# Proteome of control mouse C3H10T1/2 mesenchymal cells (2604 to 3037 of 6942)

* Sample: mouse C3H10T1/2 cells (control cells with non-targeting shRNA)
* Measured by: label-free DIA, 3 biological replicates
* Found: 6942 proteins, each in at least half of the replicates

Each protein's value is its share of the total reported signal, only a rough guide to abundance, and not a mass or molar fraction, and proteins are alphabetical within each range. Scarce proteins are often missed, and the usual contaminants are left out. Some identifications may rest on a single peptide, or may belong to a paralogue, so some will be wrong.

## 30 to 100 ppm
gene,protein id,protein
Abcb7,Q61102,"Iron-sulfur clusters transporter ABCB7, mitochondrial"
Abhd11,Q8K4F5,sn-1-specific diacylglycerol lipase ABHD11
Acad8,Q9D7B6,"Isobutyryl-CoA dehydrogenase, mitochondrial"
Acat2,Q8CAY6,"Acetyl-CoA acetyltransferase, cytosolic"
Adnp,Q9Z103,Activity-dependent neuroprotector homeobox protein
Aebp1,Q640N1,Adipocyte enhancer-binding protein 1
Aen,Q9CZI9,Apoptosis-enhancing nuclease
Agpat5,Q9D1E8,1-acyl-sn-glycerol-3-phosphate acyltransferase epsilon
Amacr,O09174,Alpha-methylacyl-CoA racemase
Amot,Q8VHG2,Angiomotin
Anapc4,Q91W96,Anaphase-promoting complex subunit 4
Arhgdib,Q61599,Rho GDP-dissociation inhibitor 2
Arl6,O88848,ADP-ribosylation factor-like protein 6
Arl6ip1,Q9JKW0,ADP-ribosylation factor-like protein 6-interacting protein 1
Armc6,Q8BNU0,Armadillo repeat-containing protein 6
Ash2l,Q91X20,Set1/Ash2 histone methyltransferase complex subunit ASH2
Ate1,Q9Z2A5,Arginyl-tRNA--protein transferase 1
Atg16l1,Q8C0J2,Autophagy-related protein 16-1
Atg3,Q9CPX6,Ubiquitin-like-conjugating enzyme ATG3
Atp5pf,P97450,"ATP synthase peripheral stalk subunit F6, mitochondrial"
Atrx,Q61687,Transcriptional regulator ATRX
Auh,Q9JLZ3,"Methylglutaconyl-CoA hydratase, mitochondrial"
B4galt1,P15535,"Beta-1,4-galactosyltransferase 1"
Bnip3l,Q9Z2F7,BCL2/adenovirus E1B 19 kDa protein-interacting protein 3-like
Brcc3,P46737,Lys-63-specific deubiquitinase BRCC36
Brd4,Q9ESU6,Bromodomain-containing protein 4
Camk1,Q91YS8,Calcium/calmodulin-dependent protein kinase type 1
Cant1,Q8VCF1,Soluble calcium-activated nucleotidase 1
Carnmt1,Q80UY1,Carnosine N-methyltransferase
Cbx6/Cbx8,Q9DBY5,Chromobox protein homolog 6
Cc2d1a,Q8K1A6,Coiled-coil and C2 domain-containing protein 1A
Ccdc47,Q9D024,PAT complex subunit CCDC47
Cct6b,Q61390,T-complex protein 1 subunit zeta-2
Cd2bp2,Q9CWK3,CD2 antigen cytoplasmic tail-binding protein 2
Cd82,P40237,CD82 antigen
Cdc27,A2A6Q5,Cell division cycle protein 27 homolog
Cebpb,P28033,CCAAT/enhancer-binding protein beta
Cep55,Q8BT07,Centrosomal protein of 55 kDa
Chmp2b,Q8BJF9,Charged multivesicular body protein 2b
Chordc1,Q9D1P4,Cysteine and histidine-rich domain-containing protein 1
Cip2a,Q8BWY9,Protein CIP2A
Clp1,Q99LI9,Polyribonucleotide 5'-hydroxyl-kinase Clp1
Cmpk2,Q3U5Q7,"UMP-CMP kinase 2, mitochondrial"
Cnpy3,Q9DAU1,Protein canopy homolog 3
Cog5,Q8C0L8,Conserved oligomeric Golgi complex subunit 5
Cog7,Q3UM29,Conserved oligomeric Golgi complex subunit 7
Cog8,Q9JJA2,Conserved oligomeric Golgi complex subunit 8
Col4a2,P08122,Collagen alpha-2(IV) chain
Col6a1,Q04857,Collagen alpha-1(VI) chain
Copg2,Q9QXK3,Coatomer subunit gamma-2
Crlf3,Q9Z2L7,Cytokine receptor-like factor 3
Crnkl1,P63154,Crooked neck-like protein 1
Crot,Q9DC50,Peroxisomal carnitine O-octanoyltransferase
Cst3,P21460,Cystatin-C
Ctc1,Q5SUQ9,CST complex subunit CTC1
Ctr9,Q62018,RNA polymerase-associated protein CTR9 homolog
Cul7,Q8VE73,Cullin-7
Cwc27,Q3TKY6,Spliceosome-associated protein CWC27 homolog
Cwf19l1,Q8CI33,CWF19-like protein 1
Dcp1a,Q91YD3,mRNA-decapping enzyme 1A
Dctn2,Q99KJ8,Dynactin subunit 2
Dctn5,Q9QZB9,Dynactin subunit 5
Ddx54,Q8K4L0,ATP-dependent RNA helicase DDX54
Dhodh,O35435,"Dihydroorotate dehydrogenase (quinone), mitochondrial"
Dhrs13,Q5SS80,Dehydrogenase/reductase SDR family member 13
Dhx30,Q99PU8,ATP-dependent RNA helicase DHX30
Diaph3,Q9Z207,Protein diaphanous homolog 3
Dnajc11,Q5U458,DnaJ homolog subfamily C member 11
Dnajc8,Q6NZB0,DnaJ homolog subfamily C member 8
Dohh,Q99LN9,Deoxyhypusine hydroxylase
Dpf3/Dpf2/Kat6b/…,P58269,Zinc finger protein DPF3
Dpp7,Q9ET22,Dipeptidyl peptidase 2
Ehmt2,Q9Z148,Histone-lysine N-methyltransferase EHMT2
Elovl5,Q8BHI7,Very long chain fatty acid elongase 5
Elp6,Q8BK75,Elongator complex protein 6
Eml3,Q8VC03,Echinoderm microtubule-associated protein-like 3
Eml5,Q8BQM8,Echinoderm microtubule-associated protein-like 5
Eps15,P42567,Epidermal growth factor receptor substrate 15
Exoc2,Q9D4H1,Exocyst complex component 2
Exoc3,Q6KAR6,Exocyst complex component 3
Exosc6,Q8BTW3,Exosome complex component MTR3
F3,P20352,Tissue factor
Fam177a1,Q8BR63,Protein FAM177A1
Fbxo22,Q78JE5,F-box only protein 22
Fbxw8,Q8BIA4,F-box/WD repeat-containing protein 8
Fnbp4,Q6ZQ03,Formin-binding protein 4
Fndc3b,Q6NWW9,Fibronectin type III domain-containing protein 3B
Fv4,P10404,MLV-related proviral Env polyprotein
Gabpa,Q00422,GA-binding protein alpha chain
Gak,Q99KY4,Cyclin-G-associated kinase
Gale,Q8R059,UDP-glucose 4-epimerase
Gne,Q91WG8,Bifunctional UDP-N-acetylglucosamine 2-epimerase/N-acetylmannosamine kinase
Golga5,Q9QYE6,Golgin subfamily A member 5
Gopc,Q8BH60,Golgi-associated PDZ and coiled-coil motif-containing protein
Gphn,Q8BUV3,Gephyrin
Gripap1,Q8VD04,GRIP1-associated protein 1
Grsf1,Q8C5Q4,G-rich sequence factor 1
Hagh,Q99KB8,"Hydroxyacylglutathione hydrolase, mitochondrial"
Hdac7,Q8C2B3,Histone deacetylase 7
Hddc2,Q3SXD3,5'-deoxynucleotidase HDDC2
Hmg20a,Q9DC33,High mobility group protein 20A
Hmgcl,P38060,"Hydroxymethylglutaryl-CoA lyase, mitochondrial"
Hpcal1,P62748,Hippocalcin-like protein 1
Ift22,Q9DAI2,Intraflagellar transport protein 22 homolog
Iigp1,Q9QZ85,Interferon-inducible GTPase 1
IntS13,Q8QZV7,Integrator complex subunit 13
Ints3,Q7TPD0,Integrator complex subunit 3
Ints5,Q8CHT3,Integrator complex subunit 5
Ints7,Q7TQK1,Integrator complex subunit 7
Itgav,P43406,Integrin alpha-V
Itm2b,O89051,Integral membrane protein 2B
Ivd,Q9JHI5,"Isovaleryl-CoA dehydrogenase, mitochondrial"
Kct2,Q8K201,Keratinocyte-associated transmembrane protein 2
Kdm2a,P59997,Lysine-specific demethylase 2A
Kdsr,Q6GV12,3-ketodihydrosphingosine reductase
Kif1b,Q60575,Kinesin-like protein KIF1B
Knstrn,Q9D9Z1,Small kinetochore-associated protein
Lancl1,O89112,Glutathione S-transferase LANCL1
Larp4b,Q6A0A2,La-related protein 4B
Lemd3,Q9WU40,Inner nuclear membrane protein Man1
Lrch2,Q3UMG5,Leucine-rich repeat and calponin homology domain-containing protein 2
Lrrfip2,Q91WK0,Leucine-rich repeat flightless-interacting protein 2
Lsm2,O35900,U6 snRNA-associated Sm-like protein LSm2
Ltv1,Q6NSQ7,Protein LTV1 homolog
Mad1l1,Q9WTX8,Mitotic spindle assembly checkpoint protein MAD1
Man2b2,O54782,Epididymis-specific alpha-mannosidase
Map3k7,Q62073,Mitogen-activated protein kinase kinase kinase 7
Map4k5,Q8BPM2,Mitogen-activated protein kinase kinase kinase kinase 5
Marchf5,Q3KNM2,E3 ubiquitin-protein ligase MARCHF5
Mcrip1,Q3UGS4,Mapk-regulated corepressor-interacting protein 1
Med16,Q6PGF3,Mediator of RNA polymerase II transcription subunit 16
Mettl2,Q8BMK1,tRNA N(3)-cytidine methyltransferase METTL2
Mia3,Q8BI84,Transport and Golgi organization protein 1 homolog
Mrpl1,Q99N96,Large ribosomal subunit protein uL1m
Mrpl19,Q9D338,Large ribosomal subunit protein bL19m
Mrpl3,Q99N95,Large ribosomal subunit protein uL3m
Mrpl4,Q9DCU6,Large ribosomal subunit protein uL4m
Mrpl40,Q9Z2Q5,Large ribosomal subunit protein mL40
Mrpl46,Q9EQI8,Large ribosomal subunit protein mL46
Mrpl49,Q9CQ40,Large ribosomal subunit protein mL49
Mrpl53,Q9D1H8,Large ribosomal subunit protein mL53
Mrpl9,Q99N94,Large ribosomal subunit protein bL9m
Mrps11,Q9DCA2,Small ribosomal subunit protein uS11m
Mrps5,Q99N87,Small ribosomal subunit protein uS5m
Mtnd1,P03888,NADH-ubiquinone oxidoreductase chain 1
Nck1,Q99M51,SH2/SH3 adapter protein Nck1
Ndufb10,Q9DCS9,NADH dehydrogenase [ubiquinone] 1 beta subcomplex subunit 10
Ndufs4,Q9CXZ1,"NADH dehydrogenase [ubiquinone] iron-sulfur protein 4, mitochondrial"
Nek9,Q8K1R7,Serine/threonine-protein kinase Nek9
Ngly1,Q9JI78,Peptide-N(4)-(N-acetyl-beta-glucosaminyl)asparagine amidase
Nhp2,Q9CRB2,H/ACA ribonucleoprotein complex subunit 2
Nmd3,Q99L48,60S ribosomal export protein NMD3
Nol12,Q8BG17,Nucleolar protein 12
Nr3c1,P06537,Glucocorticoid receptor
Ntaq1,Q80WB5,Protein N-terminal glutamine amidohydrolase
Nub1,P54729,NEDD8 ultimate buster 1
Numbl,O08919,Numb-like protein
Nup62,Q63850,Nuclear pore glycoprotein p62
Nvl,Q9DBY8,Nuclear valosin-containing protein-like
Orc4,O88708,Origin recognition complex subunit 4
Otud6b,Q8K2H2,Deubiquitinase OTUD6B
Ovca2,Q9D7E3,Esterase OVCA2
Oxsr1,Q6P9R2,Serine/threonine-protein kinase OSR1
P2rx4,Q9JJX6,P2X purinoceptor 4
P3h4,Q8K2B0,Endoplasmic reticulum protein SC65
Pacsin3,Q99JB8,Protein kinase C and casein kinase II substrate protein 3
Paf1,Q8K2T8,RNA polymerase II-associated factor 1 homolog
Parg,O88622,Poly(ADP-ribose) glycohydrolase
Parp14,Q2EMV9,Protein mono-ADP-ribosyltransferase PARP14
Pdhx,Q8BKZ9,"Pyruvate dehydrogenase protein X component, mitochondrial"
Pdlim1,O70400,PDZ and LIM domain protein 1
Pex5,O09012,Peroxisomal targeting signal 1 receptor
Pgam5,Q8BX10,"Serine/threonine-protein phosphatase PGAM5, mitochondrial"
Picalm,Q7M6Y3,Phosphatidylinositol-binding clathrin assembly protein
Pik3c2a,Q61194,Phosphatidylinositol 4-phosphate 3-kinase C2 domain-containing subunit alpha
Pkn2,Q8BWW9,Serine/threonine-protein kinase N2
Plin2,P43883,Perilipin-2
Plin4,O88492,Perilipin-4
Plk1,Q07832,Serine/threonine-protein kinase PLK1
Pofut2,Q8VHI3,GDP-fucose protein O-fucosyltransferase 2
Polr1e,Q8K202,DNA-directed RNA polymerase I subunit RPA49
Ppm1f,Q8CGA0,Protein phosphatase 1F
Ppp1r8,Q8R3G1,Nuclear inhibitor of protein phosphatase 1
Ppp4r1,Q8K2V1,Serine/threonine-protein phosphatase 4 regulatory subunit 1
Prkab1,Q9R078,5'-AMP-activated protein kinase subunit beta-1
Prpsap2,Q8R574,Phosphoribosyl pyrophosphate synthase-associated protein 2
Prune2,Q52KR3,Protein prune homolog 2
Psmb10,O35955,Proteasome subunit beta type-10
Psmg4,P0C7N9,Proteasome assembly chaperone 4
Ptgis,O35074,Prostacyclin synthase
Ptp4a2/Ptp4a1,O70274,Protein tyrosine phosphatase type IVA 2
Pum2/Pum1,Q80U58,Pumilio homolog 2
Q8WUR0,Q8WUR0,Protein C19orf12 homolog
Rab27b,Q99P58,Ras-related protein Rab-27B
Rars2,Q3U186,"Probable arginine--tRNA ligase, mitochondrial"
Rbbp5,Q8BX09,Retinoblastoma-binding protein 5
Rbm27,Q5SFM8,RNA-binding protein 27
Rela,Q04207,Transcription factor p65
Rexo4,Q6PAQ4,RNA exonuclease 4
Rfc1,P35601,Replication factor C subunit 1
Rfc2,Q9WUK4,Replication factor C subunit 2
Riok3,Q9DBU3,Serine/threonine-protein kinase RIO3
Rnf114,Q9ET26,E3 ubiquitin-protein ligase RNF114
Rock1,P70335,Rho-associated protein kinase 1
Rufy1,Q8BIJ7,RUN and FYVE domain-containing protein 1
Sardh,Q99LB7,"Sarcosine dehydrogenase, mitochondrial"
Scrn2,Q8VCA8,Secernin-2
Sdhc,Q9CZB0,"Succinate dehydrogenase cytochrome b560 subunit, mitochondrial"
Sec16a,E9QAT4,Protein transport protein Sec16A
Senp3,Q9EP97,Sentrin-specific protease 3
Septin10,Q8C650,Septin-10
Serpinb8,O08800,Serpin B8
Serpine2,Q07235,Glia-derived nexin
Sgcd,P82347,Delta-sarcoglycan
Sin3a,Q60520,Paired amphipathic helix protein Sin3a
Slc12a6/Slc12a4/Slc12a7,Q924N4,Solute carrier family 12 member 6
Slc2a1,P17809,"Solute carrier family 2, facilitated glucose transporter member 1"
Slc44a1,Q6X893,Choline transporter-like protein 1
Slc6a6,O35316,Sodium- and chloride-dependent taurine transporter
Smad2/Smad3,Q62432,Mothers against decapentaplegic homolog 2
Smad3,Q8BUN5,Mothers against decapentaplegic homolog 3
Smad4,P97471,Mothers against decapentaplegic homolog 4
Smap2,Q7TN29,Stromal membrane-associated protein 2
Smarcc1,P97496,SWI/SNF complex subunit SMARCC1
Smndc1,Q8BGT7,Survival of motor neuron-related-splicing factor 30
Smpd4,Q6ZPR5,Sphingomyelin phosphodiesterase 4
Snap47,Q8R570,Synaptosomal-associated protein 47
Sorbs3,Q9R1Z8,Vinexin
Sparc,P07214,SPARC
Spcs3,Q6ZWQ7,Signal peptidase complex subunit 3
Spryd4,Q91WK1,SPRY domain-containing protein 4
Srbd1,Q497V5,S1 RNA-binding domain-containing protein 1
Stag1,Q9D3E6,Cohesin subunit SA-1
Stard3nl,Q9DCI3,STARD3 N-terminal-like protein
Stk10,O55098,Serine/threonine-protein kinase 10
Stk38,Q91VJ4,Serine/threonine-protein kinase 38
Strn,O55106,Striatin
Strn4,P58404,Striatin-4
Stx7,O70439,Syntaxin-7
Stxbp3,Q60770,Syntaxin-binding protein 3
Synpo,Q8CC35,Synaptopodin
Tdrd3,Q91W18,Tudor domain-containing protein 3
Tfip11,Q9ERA6,Tuftelin-interacting protein 11
Tgfb1i1,Q62219,Transforming growth factor beta-1-induced transcript 1 protein
Thoc5,Q8BKT7,THO complex subunit 5 homolog
Tjp1,P39447,Tight junction protein 1
Tle3/Tle1/Tle4/…,Q08122,Transducin-like enhancer protein 3
Tmco1,Q921L3,Calcium load-activated calcium channel
Tmem11,Q8BK08,"Transmembrane protein 11, mitochondrial"
Tmem65,Q4VAE3,Transmembrane protein 65
Tmx2,Q9D710,Thioredoxin-related transmembrane protein 2
Tmx4,Q8C0L0,Thioredoxin-related transmembrane protein 4
Tom1,O88746,Target of Myb1 membrane trafficking protein
Tp53bp1,P70399,TP53-binding protein 1
Tra2b,P62996,Transformer-2 protein homolog beta
Trabd,Q99JY4,TraB domain-containing protein
Trim16,Q99PP9,Tripartite motif-containing protein 16
Trim32,Q8CH72,E3 ubiquitin-protein ligase TRIM32
Trip12,G5E870,E3 ubiquitin-protein ligase TRIP12
Trmt6,Q8CE96,tRNA (adenine(58)-N(1))-methyltransferase non-catalytic subunit TRM6
Tssc4,Q9JHE7,U5 small nuclear ribonucleoprotein TSSC4
Ttc39b,Q8BYY4,Tetratricopeptide repeat protein 39B
Tubgcp3,P58854,Gamma-tubulin complex component 3
Tubgcp4,Q9D4F8,Gamma-tubulin complex component 4
Twf2,Q9Z0P5,Twinfilin-2
Ube2h,P62257,Ubiquitin-conjugating enzyme E2 H
Ube2o,Q6ZPJ3,(E3-independent) E2 ubiquitin-conjugating enzyme UBE2O
Ubxn4,Q8VCH8,UBX domain-containing protein 4
Uck1,P52623,Uridine-cytidine kinase 1
Ufsp2,Q99K23,Ufm1-specific protease 2
Usp19,Q3UJD6,Ubiquitin carboxyl-terminal hydrolase 19
Usp25,P57080,Ubiquitin carboxyl-terminal hydrolase 25
Utp23,Q9CX11,rRNA-processing protein UTP23 homolog
Vasp,P70460,Vasodilator-stimulated phosphoprotein
Vwa8,Q8CC88,von Willebrand factor A domain-containing protein 8
Washc2,Q6PGL7,WASH complex subunit 2
Wdr48,Q8BH57,WD repeat-containing protein 48
Xab2,Q9DCD2,Pre-mRNA-splicing factor SYF1
Xpnpep3,B7ZMP1,Xaa-Pro aminopeptidase 3
Xrcc1,Q60596,DNA repair protein XRCC1
Xrcc5,P27641,X-ray repair cross-complementing protein 5
Yju2,Q9D6J3,Splicing factor YJU2
Ylpm1,Q9R0I7,YLP motif-containing protein 1
Zbtb7a,O88939,Zinc finger and BTB domain-containing protein 7A
Zc3hc1,Q80YV2,Zinc finger C3HC-type protein 1
Znf593,Q9DB42,Zinc finger protein 593
Znfx1,Q8R151,NFX1-type zinc finger-containing protein 1
Zpr1,Q62384,Zinc finger protein ZPR1
Zranb2,Q9R020,Zinc finger Ran-binding domain-containing protein 2
Zzef1,Q5SSH7,Zinc finger ZZ-type and EF-hand domain-containing protein 1

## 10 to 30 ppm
gene name,accession,protein name
Abhd4,Q8VD66,(Lyso)-N-acylphosphatidylethanolamine lipase
Abraxas2,Q3TCJ1,BRISC complex subunit Abraxas 2
Acaa1b/Acaa1a,Q8VCH0,"3-ketoacyl-CoA thiolase B, peroxisomal"
Ak4,Q9WUR9,"Adenylate kinase 4, mitochondrial"
Akap1,O08715,"A-kinase anchor protein 1, mitochondrial"
Akr1e2,Q9DCT1,"1,5-anhydro-D-fructose reductase"
Alkbh3,Q8K1E6,Alpha-ketoglutarate-dependent dioxygenase alkB homolog 3
Ano10,Q8BH79,Anoctamin-10
Arhgap5,P97393,Rho GTPase-activating protein 5
Arsa,P50428,Arylsulfatase A
Asb3,Q9WV72,Ankyrin repeat and SOCS box protein 3
Ascc1,Q9D8Z1,Activating signal cointegrator 1 complex subunit 1
Atp6v1f,Q9D1K2,V-type proton ATPase subunit F
Bccip,Q9CWI3,BRCA2 and CDKN1A-interacting protein
Bend3,Q6PAL0,BEN domain-containing protein 3
Bpgm,P15327,Bisphosphoglycerate mutase
Btd,Q8CIF4,Biotinidase
Bud31,Q6PGH1,Protein BUD31 homolog
Cc2d1b,Q8BRN9,Coiled-coil and C2 domain-containing protein 1B
Chaf1a,Q9QWF0,Chromatin assembly factor 1 subunit A
Chtf18,Q8BIW9,Chromosome transmission fidelity protein 18 homolog
Cks1b,P61025,Cyclin-dependent kinases regulatory subunit 1
Cnot9,Q9JKY0,CCR4-NOT transcription complex subunit 9
Cog1,Q9Z160,Conserved oligomeric Golgi complex subunit 1
Cpped1,Q8BFS6,Serine/threonine-protein phosphatase CPPED1
Ctsl,P06797,Procathepsin L
Cxadr,P97792,Coxsackievirus and adenovirus receptor homolog
Dag1,Q62165,Dystroglycan 1
Dcaf8,Q8N7N5,DDB1- and CUL4-associated factor 8
Dcun1d5,Q9CXV9,DCN1-like protein 5
Diaph2,O70566,Protein diaphanous homolog 2
Dnajb12,Q9QYI4,DnaJ homolog subfamily B member 12
Dpep1,P31428,Dipeptidase 1
Eif2d,Q61211,Eukaryotic translation initiation factor 2D
Eif4e2,Q8BMB3,Eukaryotic translation initiation factor 4E type 2
Exoc1,Q8R3S6,Exocyst complex component 1
Eya4,Q9Z191,Protein phosphatase EYA4
Fam91a1,Q3UVG3,Protein FAM91A1
Fas,P25446,Tumor necrosis factor receptor superfamily member 6
Fez2,Q6TYB5,Fasciculation and elongation protein zeta-2
Fnta,Q61239,Protein farnesyltransferase/geranylgeranyltransferase type-1 subunit alpha
Focad,A2AKG8,Focadhesin
Gfm2,Q8R2Q4,"Ribosome-releasing factor 2, mitochondrial"
Gga1,Q8R0H9,ADP-ribosylation factor-binding protein GGA1
Ggh,Q9Z0L8,Gamma-glutamyl hydrolase
Gltp,Q9JL62,Glycolipid transfer protein
Golph3,Q9CRA5,Golgi phosphoprotein 3
Gpt2,Q8BGT5,Alanine aminotransferase 2
Grb2,Q60631,Growth factor receptor-bound protein 2
Gtse1,Q8R080,G2 and S phase-expressed protein 1
Hspa14,Q99M31,Heat shock 70 kDa protein 14
Htatsf1,Q8BGC0,17S U2 SnRNP complex component HTATSF1
Ifrd2,Q9D8U0,Interferon-related developmental regulator 2
Igfbp7,Q61581,Insulin-like growth factor-binding protein 7
Iscu,Q9D7P6,Iron-sulfur cluster assembly enzyme ISCU
Itsn2,Q9Z0R6,Intersectin-2
Kcnc4,Q8R1C0,Voltage-gated potassium channel KCNC4
Kifbp,Q6ZPU9,KIF-binding protein
Kmt2d,Q6PDK2,Histone-lysine N-methyltransferase 2D
Lmnb2,P21619,Lamin-B2
Luzp1,Q8R4U7,Leucine zipper protein 1
Man1a2,P39098,"Mannosyl-oligosaccharide 1,2-alpha-mannosidase IB"
Mecp2,Q9Z2D6,Methyl-CpG-binding protein 2
Mfsd5,Q921Y4,Molybdate-anion transporter
Mia2,Q91ZV0,Melanoma inhibitory activity protein 2
Mical1,Q8VDP3,[F-actin]-monooxygenase MICAL1
Mipep,A6H611,Mitochondrial intermediate peptidase
Mob4,Q6PEB6,MOB-like protein phocein
Mrpl13,Q9D1P0,Large ribosomal subunit protein uL13m
Mrpl17,Q9D8P4,Large ribosomal subunit protein bL17m
Mrpl32,Q9DCI9,Large ribosomal subunit protein bL32m
Mrps18b,Q99N84,Small ribosomal subunit protein mS40
Mtmr2,Q9Z2D1,"Phosphatidylinositol-3,5-bisphosphate 3-phosphatase MTMR2"
Mtnd4,P03911,NADH-ubiquinone oxidoreductase chain 4
Naxd,Q9CZ42,ATP-dependent (S)-NAD(P)H-hydrate dehydratase
Ncbp3,Q8BZR9,Nuclear cap-binding protein subunit 3
Nol9,Q3TZX8,Polynucleotide 5'-hydroxyl-kinase NOL9
Numb,Q9QZS3,Protein numb homolog
Opa3,Q505D7,Optic atrophy 3 protein homolog
Orc3,Q9JK30,Origin recognition complex subunit 3
Ormdl3,Q9CPZ6,ORM1-like protein 3
Osbpl11,Q8CI95,Oxysterol-binding protein-related protein 11
Osbpl3,Q9DBS9,Oxysterol-binding protein-related protein 3
Oxa1l,Q8BGA9,Mitochondrial inner membrane protein OXA1L
Pbx3/Pbx2/Pbx1,O35317,Pre-B-cell leukemia transcription factor 3
Pde12,Q3TIU4,"2',5'-phosphodiesterase 12"
Pggt1b,Q8BUY9,Geranylgeranyl transferase type-1 subunit beta
Pgm5,Q8BZF8,Phosphoglucomutase-like protein 5
Phf23,Q8BSN5,PHD finger protein 23
Pigu,Q8K358,GPI-anchor transamidase component PIGU
Pik3c3,Q6PF93,Phosphatidylinositol 3-kinase catalytic subunit type 3
Pik3r4,Q8VD65,Phosphoinositide 3-kinase regulatory subunit 4
Pip4p1,Q3TWL2,"Type 1 phosphatidylinositol 4,5-bisphosphate 4-phosphatase"
Plcd1,Q8R3B1,"1-phosphatidylinositol 4,5-bisphosphate phosphodiesterase delta-1"
Pold2,O35654,DNA polymerase delta subunit 2
Polr1a,O35134,DNA-directed RNA polymerase I subunit RPA1
Polr1b,P70700,DNA-directed RNA polymerase I subunit RPA2
Pop4,Q9CR08,Ribonuclease P protein subunit p29
Ppp6r1,Q7TSI3,Serine/threonine-protein phosphatase 6 regulatory subunit 1
Psmc3ip,O35047,Homologous-pairing protein 2 homolog
Ptpmt1,Q66GT5,Phosphatidylglycerophosphatase and protein-tyrosine phosphatase 1
Ptpra,P18052,Receptor-type tyrosine-protein phosphatase alpha
Rab11fip5,Q8R361,Rab11 family-interacting protein 5
Rab4b,Q91ZR1,Ras-related protein Rab-4B
Rbm15,Q0VBL3,RNA-binding protein 15
Rbm22,Q8BHS3,Pre-mRNA-splicing factor RBM22
Rbm5,Q91YE7,RNA-binding protein 5
Rilpl2/Rilpl1,Q99LE1,RILP-like protein 2
Rpp38,Q80UU2,Ribonuclease P protein subunit p38
Rptor,Q8K4Q0,Regulatory-associated protein of mTOR
Setd7,Q8VHL1,Histone-lysine N-methyltransferase SETD7
Sf1,Q64213,Splicing factor 1
Sh3bp4,Q921I6,SH3 domain-binding protein 4
Slc7a2,P18581,Cationic amino acid transporter 2
Sltm,Q8CH25,SAFB-like transcription modulator
Smg8,Q8VE18,Nonsense-mediated mRNA decay factor SMG8
Spats2,Q8K1N4,Spermatogenesis-associated serine-rich protein 2
Sqle,P52019,Squalene monooxygenase
Srpk1,O70551,SRSF protein kinase 1
Stx4,P70452,Syntaxin-4
Surf2,P09926,Surfeit locus protein 2
Syap1,Q9D5V6,Synapse-associated protein 1
Tarbp2,P97473,RISC-loading complex subunit TARBP2
Tbc1d9b,Q5SVR0,TBC1 domain family member 9B
Thoc6,Q5U4D9,THO complex subunit 6 homolog
Tjap1,Q9DCD5,Tight junction-associated protein 1
Tmem209,Q8BRG8,Transmembrane protein 209
Tmem214,Q8BM55,Transmembrane protein 214
Tom1l2,Q5SRX1,TOM1-like protein 2
Ttc4,Q8R3H9,Tetratricopeptide repeat protein 4
Tubgcp2,Q921G8,Gamma-tubulin complex component 2
Tusc3,Q8BTV1,Dolichyl-diphosphooligosaccharide--protein glycosyltransferase subunit TUSC3
Txn2,P97493,"Thioredoxin, mitochondrial"
Ubac1,Q8VDI7,Ubiquitin-associated domain-containing protein 1
Ubr1,O70481,E3 ubiquitin-protein ligase UBR1
Usp8,Q80U87,Ubiquitin carboxyl-terminal hydrolase 8
Virma,A2AIV2,Protein virilizer homolog
Vps16,Q920Q4,Vacuolar protein sorting-associated protein 16 homolog
Wdr11,Q8K1X1,WD repeat-containing protein 11
Wipf2,Q6PEV3,WAS/WASL-interacting protein family member 2
Wipi1,Q8R3E3,WD repeat domain phosphoinositide-interacting protein 1
Zc3h11a,Q6NZF1,Zinc finger CCCH domain-containing protein 11A
Znf280c,Q6P3Y5,Zinc finger protein 280C
Znhit2,Q9QY66,Zinc finger HIT domain-containing protein 2